**Proteins of the soluble fraction of Dinoroseobacter shibae outer membrane vesicles (1 to 164 of 2306)**

Outer membrane vesicles are released from the outer membrane of Gram-negative bacteria and carry periplasmic proteins in their lumen. Vesicles were purified from culture supernatants of Dinoroseobacter shibae grown on succinate, using filtration, ultracentrifugation and a density gradient. They were broken by sonication, and the soluble proteins were separated from membranes by ultracentrifugation.

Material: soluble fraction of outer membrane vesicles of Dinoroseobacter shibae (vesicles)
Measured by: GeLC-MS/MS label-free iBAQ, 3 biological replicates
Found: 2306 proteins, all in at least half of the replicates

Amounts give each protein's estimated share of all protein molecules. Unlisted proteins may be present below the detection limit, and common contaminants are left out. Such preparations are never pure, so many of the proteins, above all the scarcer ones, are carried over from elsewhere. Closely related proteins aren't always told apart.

Gene or accession	Name	Amount (%)	Detected in
Dshi_3361	flagellin[Dinoroseobacter shibae DFL-12 DSM 16493]	6.9	3/3
Dshi_2138	LysM domain-containing protein	3.5	3/3
Dshi_3025	OmpA/MotB domain protein[Dinoroseobacter shibae DFL-12 DSM 16493]	3	3/3
Dshi_1195	TRAP transporter solute receptor[Dinoroseobacter shibae DFL-12 DSM 16493]	3	3/3
Dshi_2021	putative binding protein component of ABC iron[Dinoroseobacter shibae DFL-12 DSM 16493]	2.5	3/3
tolB	Tol-Pal system protein TolB	2.2	3/3
Dshi_0318	glutamate/glutamine/aspartate/asparagine ABC[Dinoroseobacter shibae DFL-12 DSM 16493]	2.2	3/3
Dshi_2832	Leucine-binding protein domain-containing protein	1.5	3/3
Dshi_2784	Excalibur calcium-binding domain-containing protein	1.4	3/3
Dshi_0924	sporulation domain protein[Dinoroseobacter shibae DFL-12 DSM 16493]	1.3	3/3
Dshi_0563	iron-regulated protein[Dinoroseobacter shibae DFL-12 DSM 16493]	1.2	3/3
Dshi_1112	peptidoglycan-associated lipoprotein[Dinoroseobacter shibae DFL-12 DSM 16493]	1.2	3/3
Dshi_1443	TRAP transporter solute receptor[Dinoroseobacter shibae DFL-12 DSM 16493]	1.1	3/3
Dshi_1299	OmpW family protein[Dinoroseobacter shibae DFL-12 DSM 16493]	1.1	3/3
Dshi_3872	hemolysin-type calcium-binding repeat protein[Dinoroseobacter shibae DFL-12 DSM 16493]	0.98	3/3
Dshi_2673	quinoprotein ethanol dehydrogenase precursor[Dinoroseobacter shibae DFL-12 DSM 16493]	0.96	3/3
Dshi_3254	flagellar basal body L-ring protein[Dinoroseobacter shibae DFL-12 DSM 16493]	0.94	3/3
Dshi_1128	OmpA/MotB domain protein[Dinoroseobacter shibae DFL-12 DSM 16493]	0.94	3/3
Dshi_1522	putative periplasmic ligand-binding protein[Dinoroseobacter shibae DFL-12 DSM 16493]	0.94	3/3
Dshi_1622	putative hemolysin precursor[Dinoroseobacter shibae DFL-12 DSM 16493]	0.94	3/3
Dshi_1483	Lipoprotein	0.92	3/3
Dshi_3402	neutral zinc metallopeptidase[Dinoroseobacter shibae DFL-12 DSM 16493]	0.9	3/3
Dshi_2763	Hemolysin-type calcium-binding region	0.89	3/3
Dshi_2343	Uncharacterized protein	0.89	3/3
Dshi_1564	Ysc84 actin-binding domain-containing protein	0.79	3/3
Dshi_3153	TRAP transporter - DctP subunit[Dinoroseobacter shibae DFL-12 DSM 16493]	0.78	3/3
Dshi_0872	extracellular solute-binding protein family 5[Dinoroseobacter shibae DFL-12 DSM 16493]	0.78	3/3
tuf1	Elongation factor Tu	0.71	3/3
Dshi_0628	basic organic compound ABC-transporter[Dinoroseobacter shibae DFL-12 DSM 16493]	0.69	3/3
Dshi_2780	Lipoprotein	0.68	3/3
Dshi_1122	tetratricopeptide region[Dinoroseobacter shibae DFL-12 DSM 16493]	0.64	3/3
Dshi_1590	porin[Dinoroseobacter shibae DFL-12 DSM 16493]	0.63	3/3
Dshi_3377	flagellar hook-associated protein FlgL[Dinoroseobacter shibae DFL-12 DSM 16493]	0.63	3/3
Dshi_0909	NMT1/THI5 like domain protein[Dinoroseobacter shibae DFL-12 DSM 16493]	0.61	3/3
Dshi_1165	pyrrolo-quinoline quinone[Dinoroseobacter shibae DFL-12 DSM 16493]	0.6	3/3
Dshi_2254	putative polysaccharide export protein[Dinoroseobacter shibae DFL-12 DSM 16493]	0.59	3/3
Dshi_1113	Tol-Pal system YbgF[Dinoroseobacter shibae DFL-12 DSM 16493]	0.56	3/3
Dshi_2671	SsuA/THI5-like domain-containing protein	0.55	3/3
Dshi_0645	TRAP-type uncharacterized transport system	0.52	3/3
Dshi_2663	Cytochrome c domain-containing protein	0.52	3/3
Dshi_0044	DUF3576 domain-containing protein	0.49	3/3
groEL	Chaperonin GroEL	0.49	3/3
Dshi_2752	TRAP dicarboxylate transporter[Dinoroseobacter shibae DFL-12 DSM 16493]	0.46	3/3
Dshi_3379	flagellar hook protein FlgE[Dinoroseobacter shibae DFL-12 DSM 16493]	0.46	3/3
Dshi_2014	sn-glycerol-3-phosphate-binding periplasmic[Dinoroseobacter shibae DFL-12 DSM 16493]	0.45	3/3
Dshi_1864	putative membrane-bound lytic murein[Dinoroseobacter shibae DFL-12 DSM 16493]	0.45	3/3
Dshi_1068	Lipoprotein	0.44	3/3
Dshi_3496	ErfK/YbiS/YcfS/YnhG family protein[Dinoroseobacter shibae DFL-12 DSM 16493]	0.43	3/3
Dshi_2793	Lipoprotein	0.42	3/3
Dshi_0894	peptidoglycan-binding domain 1 protein[Dinoroseobacter shibae DFL-12 DSM 16493]	0.41	3/3
Dshi_1453	putative sulfonate/nitrate transport system[Dinoroseobacter shibae DFL-12 DSM 16493]	0.4	3/3
ndk	Nucleoside diphosphate kinase	0.39	3/3
Dshi_4165	NMT1/THI5 like domain protein[Dinoroseobacter shibae DFL-12 DSM 16493]	0.38	3/3
Dshi_1490	extracellular solute-binding protein family 5[Dinoroseobacter shibae DFL-12 DSM 16493]	0.33	3/3
atpD2	ATP synthase subunit beta 2	0.33	3/3
Dshi_3592	Cadherin domain-containing protein	0.33	3/3
Dshi_0849	5-Nucleotidase domain protein[Dinoroseobacter shibae DFL-12 DSM 16493]	0.33	3/3
Dshi_0803	TRAP dicarboxylate transporter- DctP subunit[Dinoroseobacter shibae DFL-12 DSM 16493]	0.32	3/3
Dshi_1560	Outer membrane protein beta-barrel domain-containing protein	0.31	2/3
Dshi_3147	DUF306 domain-containing protein	0.3	3/3
Dshi_3378	flagellar hook-associated protein FlgK[Dinoroseobacter shibae DFL-12 DSM 16493]	0.3	3/3
Dshi_1087	TRAP transporter solute receptor[Dinoroseobacter shibae DFL-12 DSM 16493]	0.29	3/3
Dshi_2267	Putative Flp pilus-assembly TadG-like N-terminal domain-containing protein	0.29	3/3
Dshi_1953	putative hydrolase[Dinoroseobacter shibae DFL-12 DSM 16493]	0.29	3/3
Dshi_1351	Lipoprotein	0.29	3/3
Dshi_0222	Lipoprotein	0.29	3/3
Dshi_1615	Invasion associated locus B family protein	0.29	3/3
Dshi_3374	DNA polymerase III subunit beta[Dinoroseobacter shibae DFL-12 DSM 16493]	0.28	3/3
Dshi_1679	Lipoprotein	0.27	3/3
Dshi_1374	NMT1/THI5 like domain protein[Dinoroseobacter shibae DFL-12 DSM 16493]	0.27	3/3
Dshi_1397	phospholipase/lecithinase/hemolysin-like[Dinoroseobacter shibae DFL-12 DSM 16493]	0.26	3/3
Dshi_0974	extracellular solute-binding protein family 1[Dinoroseobacter shibae DFL-12 DSM 16493]	0.26	3/3
atpA2	ATP synthase subunit alpha 2	0.26	3/3
Dshi_0056	LPS-assembly lipoprotein	0.26	3/3
Dshi_1129	type II and III secretion system protein[Dinoroseobacter shibae DFL-12 DSM 16493]	0.25	3/3
Dshi_2098	putative outer membrane protein tolC[Dinoroseobacter shibae DFL-12 DSM 16493]	0.25	3/3
Dshi_1334	tetratricopeptide TPR_2 repeat protein[Dinoroseobacter shibae DFL-12 DSM 16493]	0.25	3/3
Dshi_3252	flagellar basal-body rod protein FlgG[Dinoroseobacter shibae DFL-12 DSM 16493]	0.24	3/3
Dshi_0068	lipoprotein[Dinoroseobacter shibae DFL-12 DSM 16493]	0.24	3/3
Dshi_3003	TRAP transporter - DctP subunit[Dinoroseobacter shibae DFL-12 DSM 16493]	0.24	3/3
Dshi_2009	putative phosphonates-binding periplasmic[Dinoroseobacter shibae DFL-12 DSM 16493]	0.24	3/3
Dshi_2964	putative basic membrane protein[Dinoroseobacter shibae DFL-12 DSM 16493]	0.24	3/3
Dshi_3405	thiol:disulfide interchange protein DsbA[Dinoroseobacter shibae DFL-12 DSM 16493]	0.23	3/3
Dshi_0022	DUF3011 domain-containing protein	0.23	3/3
Dshi_2799	sulfide dehydrogenase [flavocytochrome c][Dinoroseobacter shibae DFL-12 DSM 16493]	0.22	3/3
Dshi_3547	cytochrome c2[Dinoroseobacter shibae DFL-12 DSM 16493]	0.22	3/3
Dshi_2414	conserved hypothetical protein[Dinoroseobacter shibae DFL-12 DSM 16493]	0.22	3/3
Dshi_1123	tetratricopeptide TPR_2 repeat protein[Dinoroseobacter shibae DFL-12 DSM 16493]	0.22	3/3
Dshi_0150	putative lytic transglycosylase catalytic[Dinoroseobacter shibae DFL-12 DSM 16493]	0.22	3/3
Dshi_1533	periplasmic binding protein[Dinoroseobacter shibae DFL-12 DSM 16493]	0.22	3/3
Dshi_0862	extracellular ligand-binding receptor[Dinoroseobacter shibae DFL-12 DSM 16493]	0.22	3/3
rplY	Large ribosomal subunit protein bL25	0.21	3/3
fusA	Elongation factor G	0.21	3/3
Dshi_3571	chaperone protein dnaK[Dinoroseobacter shibae DFL-12 DSM 16493]	0.21	3/3
Dshi_2842	putative lipoprotein[Dinoroseobacter shibae DFL-12 DSM 16493]	0.21	3/3
Dshi_1941	NMT1/THI5 family protein[Dinoroseobacter shibae DFL-12 DSM 16493]	0.21	3/3
Dshi_3566	PpiC-type peptidyl-prolyl cis-trans isomerase[Dinoroseobacter shibae DFL-12 DSM 16493]	0.21	3/3
Dshi_1610	Antifreeze glycopeptide polyprotein	0.21	3/3
Dshi_0561	ABC-type cobalamin/Fe3+-siderophores transport[Dinoroseobacter shibae DFL-12 DSM 16493]	0.2	3/3
Dshi_2664	Leucine-binding protein domain-containing protein	0.2	3/3
Dshi_0573	hemin-binding periplasmic protein hmuT[Dinoroseobacter shibae DFL-12 DSM 16493]	0.19	3/3
Dshi_3495	putative SCP-like extracellular protein[Dinoroseobacter shibae DFL-12 DSM 16493]	0.19	3/3
Dshi_3127	sugar ABC transporter[Dinoroseobacter shibae DFL-12 DSM 16493]	0.18	3/3
Dshi_3157	TRAP transporter - DctP subunit[Dinoroseobacter shibae DFL-12 DSM 16493]	0.18	3/3
Dshi_1012	methionine adenosyltransferase[Dinoroseobacter shibae DFL-12 DSM 16493]	0.18	3/3
Dshi_3376	flagellar P-ring protein FlgI[Dinoroseobacter shibae DFL-12 DSM 16493]	0.18	3/3
Dshi_3111	arylsulfatase precursor[Dinoroseobacter shibae DFL-12 DSM 16493]	0.18	3/3
Dshi_0791	protein of unknown function DUF541[Dinoroseobacter shibae DFL-12 DSM 16493]	0.18	3/3
Dshi_3318	D-3-phosphoglycerate dehydrogenase[Dinoroseobacter shibae DFL-12 DSM 16493]	0.18	3/3
Dshi_2047	ABC-type transport auxiliary lipoprotein component domain-containing protein	0.18	3/3
Dshi_0279	Lipoprotein	0.17	3/3
Dshi_0217	electron transfer flavoprotein beta subunit[Dinoroseobacter shibae DFL-12 DSM 16493]	0.17	3/3
Dshi_1318	Lipoprotein	0.17	3/3
Dshi_1652	putative bacterial solute-binding protein 1[Dinoroseobacter shibae DFL-12 DSM 16493]	0.17	3/3
Dshi_0390	D-ribose-binding periplasmic protein precursor[Dinoroseobacter shibae DFL-12 DSM 16493]	0.17	3/3
Dshi_0808	MltA-interacting MipA family protein[Dinoroseobacter shibae DFL-12 DSM 16493]	0.17	3/3
Dshi_3608	Lipoprotein	0.16	3/3
Dshi_1089	TRAP dicarboxylate transporter- DctP subunit[Dinoroseobacter shibae DFL-12 DSM 16493]	0.16	3/3
Dshi_3312	PEP-CTERM protein-sorting domain-containing protein	0.15	3/3
Dshi_2716	Uncharacterized protein	0.15	3/3
Dshi_1169	N-acetylmuramoyl-L-alanine amidase[Dinoroseobacter shibae DFL-12 DSM 16493]	0.15	3/3
Dshi_0900	VWFA domain-containing protein	0.14	3/3
Dshi_1704	putative high-affinity zinc uptake system[Dinoroseobacter shibae DFL-12 DSM 16493]	0.14	3/3
Dshi_2662	Solute-binding protein family 3/N-terminal domain-containing protein	0.14	3/3
Dshi_2000	D-xylose-binding periplasmic protein xylF[Dinoroseobacter shibae DFL-12 DSM 16493]	0.14	3/3
Dshi_0923	serine-type D-Ala-D-Ala carboxypeptidase[Dinoroseobacter shibae DFL-12 DSM 16493]	0.14	3/3
Dshi_0565	Imelysin-like domain-containing protein	0.14	3/3
Dshi_1643	bacterial DNA recombination[Dinoroseobacter shibae DFL-12 DSM 16493]	0.13	3/3
Dshi_3326	TRAP transporter - DctP subunit[Dinoroseobacter shibae DFL-12 DSM 16493]	0.13	3/3
Dshi_0547	ABC-type sugar / sn-glycerol 3-phosphate[Dinoroseobacter shibae DFL-12 DSM 16493]	0.13	3/3
Dshi_2733	protease do precursor[Dinoroseobacter shibae DFL-12 DSM 16493]	0.13	3/3
Dshi_1654	beta-glucosidase A[Dinoroseobacter shibae DFL-12 DSM 16493]	0.13	3/3
Dshi_0880	hydratase/decarboxylase[Dinoroseobacter shibae DFL-12 DSM 16493]	0.13	3/3
secB	Protein-export protein SecB	0.13	3/3
Dshi_2269	TadE family protein	0.12	3/3
Dshi_4063	DsbA oxidoreductase[Dinoroseobacter shibae DFL-12 DSM 16493]	0.12	3/3
Dshi_4071	Uncharacterized protein	0.12	3/3
rplD	Large ribosomal subunit protein uL4	0.12	3/3
Dshi_1860	preprotein translocase subunit[Dinoroseobacter shibae DFL-12 DSM 16493]	0.12	3/3
Dshi_0216	electron transfer flavoprotein alpha subunit[Dinoroseobacter shibae DFL-12 DSM 16493]	0.12	3/3
Dshi_3067	acetoacetyl-CoA reductase[Dinoroseobacter shibae DFL-12 DSM 16493]	0.12	3/3
Dshi_1499	hypothetical protein[Dinoroseobacter shibae DFL-12 DSM 16493]	0.12	3/3
Dshi_1977	periplasmic binding protein[Dinoroseobacter shibae DFL-12 DSM 16493]	0.12	3/3
Dshi_0309	DNA-directed RNA polymerase, alpha subunit[Dinoroseobacter shibae DFL-12 DSM 16493]	0.12	3/3
Dshi_3556	sodium/solute symporter family protein[Dinoroseobacter shibae DFL-12 DSM 16493]	0.11	3/3
Dshi_3781	ErfK/YbiS/YcfS/YnhG family protein[Dinoroseobacter shibae DFL-12 DSM 16493]	0.11	3/3
dapD	2,3,4,5-tetrahydropyridine-2,6-dicarboxylate N-succinyltransferase	0.11	3/3
tsf	Elongation factor Ts	0.11	3/3
Dshi_3598	ErfK/YbiS/YcfS/YnhG family protein[Dinoroseobacter shibae DFL-12 DSM 16493]	0.11	3/3
rplF	Large ribosomal subunit protein uL6	0.11	3/3
Dshi_1558	Uncharacterized protein	0.11	3/3
Dshi_0878	Uncharacterized protein	0.11	3/3
Dshi_1384	permease protein of ABC transporter[Dinoroseobacter shibae DFL-12 DSM 16493]	0.11	3/3
Dshi_0570	ABC-type cobalamin/Fe3+-siderophores transport[Dinoroseobacter shibae DFL-12 DSM 16493]	0.11	3/3
clpP	ATP-dependent Clp protease proteolytic subunit	0.1	3/3
Dshi_3841	NADP(+) dependent glutamate dehydrogenase[Dinoroseobacter shibae DFL-12 DSM 16493]	0.1	3/3
Dshi_3540	reaction center protein H chain[Dinoroseobacter shibae DFL-12 DSM 16493]	0.1	3/3
Dshi_0600	MORN repeat-containing protein[Dinoroseobacter shibae DFL-12 DSM 16493]	0.1	3/3
Dshi_0141	toluene tolerance family protein[Dinoroseobacter shibae DFL-12 DSM 16493]	0.1	3/3
Dshi_0199	signal peptidase I[Dinoroseobacter shibae DFL-12 DSM 16493]	0.1	3/3
Dshi_0669	D-alanyl-D-alanine carboxypeptidase[Dinoroseobacter shibae DFL-12 DSM 16493]	0.099	3/3
Dshi_0360	DUF3035 domain-containing protein	0.099	3/3
Dshi_2623	peptidase M48[Dinoroseobacter shibae DFL-12 DSM 16493]	0.099	3/3
Dshi_3263	flagellar basal body-associated protein FliL[Dinoroseobacter shibae DFL-12 DSM 16493]	0.099	3/3

Periplasmic substrate-binding proteins of TRAP and ABC transporters are prominent, as are peptidoglycan-associated proteins such as the LysM-domain protein, TolB and Pal. Outer membrane proteins such as OmpA-family proteins, OmpW and a porin are also abundant, so the split between soluble and membrane material was incomplete. Flagellin leads the list, which probably reflects flagella co-purifying with the vesicles.